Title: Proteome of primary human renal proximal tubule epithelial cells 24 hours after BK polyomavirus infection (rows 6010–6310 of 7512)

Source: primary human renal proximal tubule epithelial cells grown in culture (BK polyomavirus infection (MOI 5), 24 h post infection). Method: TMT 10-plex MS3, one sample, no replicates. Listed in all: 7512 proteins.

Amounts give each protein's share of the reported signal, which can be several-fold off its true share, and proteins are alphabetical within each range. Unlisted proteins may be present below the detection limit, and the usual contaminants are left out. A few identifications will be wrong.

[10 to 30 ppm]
- ABCD1 – ATP-binding cassette sub-family D member 1
- ACP6 – Lysophosphatidic acid phosphatase type 6
- ACTR5 – Actin-related protein 5
- ACTR8 – Actin-related protein 8
- ADGRG6 – Adhesion G-protein coupled receptor G6
- ADSS1 – Adenylosuccinate synthetase isozyme 1
- AKT1S1 – Proline-rich AKT1 substrate 1
- ALDH3B1 – Aldehyde dehydrogenase family 3 member B1
- ALOX15B – Polyunsaturated fatty acid lipoxygenase ALOX15B
- AMFR – E3 ubiquitin-protein ligase AMFR
- ANAPC13 – Anaphase-promoting complex subunit 13
- ANKRD39 – Ankyrin repeat domain-containing protein 39
- AP1S2 – AP-1 complex subunit sigma-2
- AP5M1 – AP-5 complex subunit mu-1
- APOL1 – Apolipoprotein L1
- ARHGEF6 – Rho guanine nucleotide exchange factor 6
- ARL15 – ADP-ribosylation factor-like protein 15
- ARL2BP – ADP-ribosylation factor-like protein 2-binding protein
- ARL4C – ADP-ribosylation factor-like protein 4C
- ASDURF – ASNSD1 upstream open reading frame protein
- ATP10D – Phospholipid-transporting ATPase VD
- ATP5F1E – ATP synthase F(1) complex subunit epsilon, mitochondrial
- ATP6AP1 – V-type proton ATPase subunit S1
- ATP6AP2 – Renin receptor
- ATP8B1 – Phospholipid-transporting ATPase IC
- B4GALT4 – Beta-1,4-galactosyltransferase 4
- BBS2 – BBSome complex member BBS2
- BCAS3 – BCAS3 microtubule associated cell migration factor
- BCL9 – B-cell CLL/lymphoma 9 protein
- BID – BH3-interacting domain death agonist
- BLOC1S1 – Biogenesis of lysosome-related organelles complex 1 subunit 1
- BLOC1S2 – Biogenesis of lysosome-related organelles complex 1 subunit 2
- BMPR2 – Bone morphogenetic protein receptor type-2
- BNIP1 – Vesicle transport protein SEC20
- BNIP3L – BCL2/adenovirus E1B 19 kDa protein-interacting protein 3-like
- C18orf21 – UPF0711 protein C18orf21
- C1D – Nuclear nucleic acid-binding protein C1D
- C2CD2L – Phospholipid transfer protein C2CD2L
- C2orf69 – Mitochondrial protein C2orf69
- CA13 – Carbonic anhydrase 13
- CASP9 – Caspase-9
- CBX6 – Chromobox protein homolog 6
- CCDC28A – Coiled-coil domain-containing protein 28A
- CCDC82 – Coiled-coil domain-containing protein 82
- CD47 – Leukocyte surface antigen CD47
- CDC25C – M-phase inducer phosphatase 3
- CENPT – Centromere protein T
- CEP164 – Centrosomal protein of 164 kDa
- CEP78 – Centrosomal protein of 78 kDa
- CHD7 – Chromodomain-helicase-DNA-binding protein 7
- CHEK2 – Serine/threonine-protein kinase Chk2
- CLNS1A – Methylosome subunit pICln
- CMSS1 – Protein CMSS1
- CMTR2 – Cap-specific mRNA (nucleoside-2'-O-)-methyltransferase 2
- CNNM3 – Metal transporter CNNM3
- CNOT7 – CCR4-NOT transcription complex subunit 7
- CNOT8 – CCR4-NOT transcription complex subunit 8
- CRADD – Death domain-containing protein CRADD
- CRISPLD2 – Cysteine-rich secretory protein LCCL domain-containing 2
- CRTC3 – CREB-regulated transcription coactivator 3
- CST3 – Cystatin-C
- CTIF – CBP80/20-dependent translation initiation factor
- CTSO – Cathepsin O
- CTSV – Cathepsin L2
- CUEDC2 – CUE domain-containing protein 2
- CWC25 – Pre-mRNA-splicing factor CWC25 homolog
- CYB5R2 – NADH-cytochrome b5 reductase 2
- CYS1 – Cystin-1
- DEF6 – Differentially expressed in FDCP 6 homolog
- DHRS3 – Short-chain dehydrogenase/reductase 3
- DHX32 – Putative pre-mRNA-splicing factor ATP-dependent RNA helicase DHX32
- DIPK2A – Divergent protein kinase domain 2A
- DNAL1 – Dynein axonemal light chain 1
- DOK1 – Docking protein 1
- DPY30 – Protein dpy-30 homolog
- DROSHA – Ribonuclease 3
- DUS1L – tRNA-dihydrouridine(16/17) synthase [NAD(P)(+)]-like
- DYNC2LI1 – Cytoplasmic dynein 2 light intermediate chain 1
- EDEM1 – ER degradation-enhancing alpha-mannosidase-like protein 1
- EIF4EBP2 – Eukaryotic translation initiation factor 4E-binding protein 2
- ELFN2 – Protein phosphatase 1 regulatory subunit 29
- ELMO3 – Engulfment and cell motility protein 3
- ELOF1 – Transcription elongation factor 1 homolog
- EMC10 – ER membrane protein complex subunit 10
- EPHB3 – Ephrin type-B receptor 3
- ERICH1 – Glutamate-rich protein 1
- ETAA1 – Ewing's tumor-associated antigen 1
- ETV6 – Transcription factor ETV6
- EURL – Protein EURL homolog
- EXT1 – Exostosin-1
- EXT2 – Exostosin-2
- FAM135A – Protein FAM135A
- FAM3A – Protein FAM3A
- FAM47A – Protein FAM47A
- FAM83D – Protein FAM83D
- FBXO3 – F-box only protein 3
- FCF1 – rRNA-processing protein FCF1 homolog
- FHIP2B – FHF complex subunit HOOK-interacting protein 2B
- FIG4 – Polyphosphoinositide phosphatase
- FKBP14 – Peptidyl-prolyl cis-trans isomerase FKBP14
- FOSL2 – Fos-related antigen 2
- FOXJ3 – Forkhead box protein J3
- FOXO1 – Forkhead box protein O1
- FOXO3 – Forkhead box protein O3
- FRMD4B – FERM domain-containing protein 4B
- FZD6 – Frizzled-6
- FZR1 – Fizzy-related protein homolog
- GALC – Galactocerebrosidase
- GALNT16 – Polypeptide N-acetylgalactosaminyltransferase 16
- GAS6 – Growth arrest-specific protein 6
- GATB – Glutamyl-tRNA(Gln) amidotransferase subunit B, mitochondrial
- GCHFR – GTP cyclohydrolase 1 feedback regulatory protein
- GGCX – Vitamin K-dependent gamma-carboxylase
- GKAP1 – G kinase-anchoring protein 1
- GNB5 – Guanine nucleotide-binding protein subunit beta-5
- GPRASP2 – G-protein coupled receptor-associated sorting protein 2
- GPX3 – Glutathione peroxidase 3
- GTSE1 – G2 and S phase-expressed protein 1
- H1-2 – Histone H1.2
- HCFC2 – Host cell factor 2
- HECA – Headcase protein homolog
- HERPUD1 – Homocysteine-responsive endoplasmic reticulum-resident ubiquitin-like domain member 1 protein
- HLCS – Biotin--protein ligase
- HPS5 – BLOC-2 complex member HPS5
- HYCC1 – Hyccin
- INTS2 – Integrator complex subunit 2
- IPO13 – Importin-13
- KCTD10 – BTB/POZ domain-containing adapter for CUL3-mediated RhoA degradation protein 3
- KCTD21 – BTB/POZ domain-containing protein KCTD21
- KEAP1 – Kelch-like ECH-associated protein 1
- KIF18A – Kinesin-like protein KIF18A
- KLHL12 – Kelch-like protein 12
- KRIT1 – Krev interaction trapped protein 1
- LENG1 – Leukocyte receptor cluster member 1
- LRRC58 – Leucine-rich repeat-containing protein 58
- LSM8 – U6 snRNA-associated Sm-like protein LSm8
- LYRM7 – Complex III assembly factor LYRM7
- MAGT1 – Dolichyl-diphosphooligosaccharide--protein glycosyltransferase subunit MAGT1
- MAN2B2 – Epididymis-specific alpha-mannosidase
- MAP4K2 – Mitogen-activated protein kinase kinase kinase kinase 2
- MAPDA – N6-Methyl-AMP deaminase
- MATK – Megakaryocyte-associated tyrosine-protein kinase
- MBNL2 – Muscleblind-like protein 2
- MCL1 – Induced myeloid leukemia cell differentiation protein Mcl-1
- MCRIP2 – MAPK regulated corepressor interacting protein 2
- MCTP2 – Multiple C2 and transmembrane domain-containing protein 2
- MDK – Midkine
- MECR – Enoyl-[acyl-carrier-protein] reductase, mitochondrial
- METTL9 – Protein-L-histidine N-pros-methyltransferase
- MFHAS1 – Malignant fibrous histiocytoma-amplified sequence 1
- MIB2 – E3 ubiquitin-protein ligase MIB2
- MID1IP1 – Mid1-interacting protein 1
- MIEF1 – Mitochondrial dynamics protein MID51
- MIGA1 – Mitoguardin 1
- MIS12 – Protein MIS12 homolog
- MLLT6 – Protein AF-17
- MOSPD1 – Motile sperm domain-containing protein 1
- MPDU1 – Mannose-P-dolichol utilization defect 1 protein
- MRAS – Ras-related protein M-Ras
- MRM2 – rRNA methyltransferase 2, mitochondrial
- MRPL10 – Large ribosomal subunit protein uL10m
- MRPL21 – Large ribosomal subunit protein bL21m
- MRPL33 – Large ribosomal subunit protein bL33m
- MRPL53 – Large ribosomal subunit protein mL53
- MRPL54 – Large ribosomal subunit protein mL54
- MRTFA – Myocardin-related transcription factor A
- MUS81 – Structure-specific endonuclease subunit MUS81
- MXRA7 – Matrix-remodeling-associated protein 7
- MYO5C – Unconventional myosin-Vc
- NAB1 – NGFI-A-binding protein 1
- NAPB – Beta-soluble NSF attachment protein
- NBR1 – Next to BRCA1 gene 1 protein
- NDUFAF3 – NADH dehydrogenase [ubiquinone] 1 alpha subcomplex assembly factor 3
- NDUFAF5 – Arginine-hydroxylase NDUFAF5, mitochondrial
- NLRX1 – NLR family member X1
- NMRK1 – Nicotinamide riboside kinase 1
- NPHP3 – Nephrocystin-3
- NR2F2 – COUP transcription factor 2
- NRBF2 – Nuclear receptor-binding factor 2
- NRM – Nurim
- NSL1 – Kinetochore-associated protein NSL1 homolog
- NUDT15 – Nucleotide triphosphate diphosphatase NUDT15
- NUS1 – Dehydrodolichyl diphosphate synthase complex subunit NUS1
- OARD1 – ADP-ribose glycohydrolase OARD1
- OSTC – Oligosaccharyltransferase complex subunit OSTC
- OXNAD1 – Oxidoreductase NAD-binding domain-containing protein 1
- PAAF1 – Proteasomal ATPase-associated factor 1
- PAAT – ATPase PAAT
- PAN2 – PAN2-PAN3 deadenylation complex catalytic subunit PAN2
- PARP10 – Poly [ADP-ribose] polymerase
- PCMTD1 – Protein-L-isoaspartate O-methyltransferase domain-containing protein 1
- PCNX1 – Pecanex-like protein 1
- PCNX3 – Pecanex-like protein 3
- PCTP – Phosphatidylcholine transfer protein
- PGAP4 – GPI-N-acetylgalactosamine transferase PGAP4
- PHF1 – PHD finger protein 1
- PHF23 – PHD finger protein 23
- PIK3CB – Phosphatidylinositol 4,5-bisphosphate 3-kinase catalytic subunit beta isoform
- PIP5K1C – Phosphatidylinositol 4-phosphate 5-kinase type-1 gamma
- PLCD3 – 1-phosphatidylinositol 4,5-bisphosphate phosphodiesterase delta-3
- PLEKHA3 – Pleckstrin homology domain-containing family A member 3
- PLEKHG5 – Pleckstrin homology domain-containing family G member 5
- POGK – Pogo transposable element with KRAB domain
- POLR2I – DNA-directed RNA polymerase II subunit RPB9
- POT1 – Protection of telomeres protein 1
- PRICKLE3 – Prickle-like protein 3
- PROM1 – Prominin-1
- PROSER1 – Proline and serine-rich protein 1
- PRPF40B – Pre-mRNA-processing factor 40 homolog B
- PUS3 – tRNA pseudouridine(38/39) synthase
- R3HDM1 – R3H domain-containing protein 1
- RAB11FIP2 – Rab11 family-interacting protein 2
- RAB3D – Ras-related protein Rab-3D
- RANBP10 – Ran-binding protein 10
- RAP2B – Ras-related protein Rap-2b
- RCCD1 – RCC1 domain-containing protein 1
- RENBP – N-acylglucosamine 2-epimerase
- RGS20 – Regulator of G-protein signaling 20
- RHOT1 – Mitochondrial Rho GTPase 1
- RILPL2 – RILP-like protein 2
- RNF149 – E3 ubiquitin-protein ligase RNF149
- RNF169 – E3 ubiquitin-protein ligase RNF169
- RNF181 – E3 ubiquitin-protein ligase RNF181
- RNF2 – E3 ubiquitin-protein ligase RING2
- RPL26L1 – Ribosomal protein uL24-like
- RPS15A – Small ribosomal subunit protein uS8
- RRAGD – Ras-related GTP-binding protein D
- SANBR – SANT and BTB domain regulator of class switch recombination
- SCO1 – Protein SCO1 homolog, mitochondrial
- SDC1 – Syndecan-1
- SEC61B – Protein transport protein Sec61 subunit beta
- SELENOT – Thioredoxin reductase-like selenoprotein T
- SEPHS2 – Selenide, water dikinase 2
- SERPINI1 – Neuroserpin
- SFXN4 – Sideroflexin-4
- SGK3 – Serine/threonine-protein kinase Sgk3
- SGO2 – Shugoshin 2
- SGPP1 – Sphingosine-1-phosphate phosphatase 1
- SGSM3 – Small G protein signaling modulator 3
- SH3TC1 – SH3 domain and tetratricopeptide repeat-containing protein 1
- SIKE1 – Suppressor of IKBKE 1
- SKP2 – S-phase kinase-associated protein 2
- SLC1A1 – Excitatory amino acid transporter 3
- SLC20A2 – Sodium-dependent phosphate transporter 2
- SLC33A1 – Acetyl-coenzyme A transporter 1
- SMYD4 – Protein-lysine N-methyltransferase SMYD4
- SNRPE – Small nuclear ribonucleoprotein E
- SPAG5 – Sperm-associated antigen 5
- STARD3 – StAR-related lipid transfer protein 3
- STEEP1 – STING ER exit protein
- STK16 – Serine/threonine-protein kinase 16
- STYX – Serine/threonine/tyrosine-interacting protein
- SUCO – SUN domain-containing ossification factor
- SUV39H1 – Histone-lysine N-methyltransferase SUV39H1
- TBPL1 – TATA box-binding protein-like 1
- TCEA3 – Transcription elongation factor A protein 3
- TCEAL4 – Transcription elongation factor A protein-like 4
- TCF7L2 – Transcription factor 7-like 2
- THG1L – Probable tRNA(His) guanylyltransferase
- TIMM17A – Mitochondrial import inner membrane translocase subunit Tim17-A
- TIMM8B – Mitochondrial import inner membrane translocase subunit Tim8 B
- TIMMDC1 – Complex I assembly factor TIMMDC1, mitochondrial
- TLE5 – TLE family member 5
- TMEM259 – Membralin
- TMEM51 – Transmembrane protein 51
- TMEM62 – Transmembrane protein 62
- TMEM63A – Mechanosensitive cation channel TMEM63A
- TMUB1 – Transmembrane and ubiquitin-like domain-containing protein 1
- TNK1 – Non-receptor tyrosine-protein kinase TNK1
- TNRC18 – Trinucleotide repeat-containing gene 18 protein
- TREX1 – Three-prime repair exonuclease 1
- TRIAP1 – TP53-regulated inhibitor of apoptosis 1
- TRIM55 – Tripartite motif-containing protein 55
- TRMT112 – Multifunctional methyltransferase subunit TRM112-like protein
- TSPAN6 – Tetraspanin-6
- TTC31 – Tetratricopeptide repeat protein 31
- TTC33 – Tetratricopeptide repeat protein 33
- TTPAL – Alpha-tocopherol transfer protein-like
- TXNL4B – Thioredoxin-like protein 4B
- TYSND1 – Peroxisomal leader peptide-processing protease
- TYW1 – S-adenosyl-L-methionine-dependent tRNA 4-demethylwyosine synthase TYW1
- UBAC2 – Ubiquitin-associated domain-containing protein 2
- UBE2J2 – Ubiquitin-conjugating enzyme E2 J2
- UBE2Q2 – Ubiquitin-conjugating enzyme E2 Q2
- UBP1 – Upstream-binding protein 1
- UBXN2B – UBX domain-containing protein 2B
- USP22 – Ubiquitin carboxyl-terminal hydrolase 22
- UVSSA – UV-stimulated scaffold protein A
- UXT – Protein UXT
- VAMP5 – Vesicle-associated membrane protein 5
- WDR59 – GATOR2 complex protein WDR59
- WDR62 – WD repeat-containing protein 62
- XYLB – Xylulose kinase
- ZBTB4 – Zinc finger and BTB domain-containing protein 4
- ZCCHC3 – Zinc finger CCHC domain-containing protein 3
- ZFAND5 – AN1-type zinc finger protein 5
- ZNF395 – Zinc finger protein 395
- ZNF618 – Zinc finger protein 618
- ZNF654 – Zinc finger protein 654
- ZNF703 – Zinc finger protein 703
- ZWINT – Outer kinetochore KNL1 complex subunit ZWINT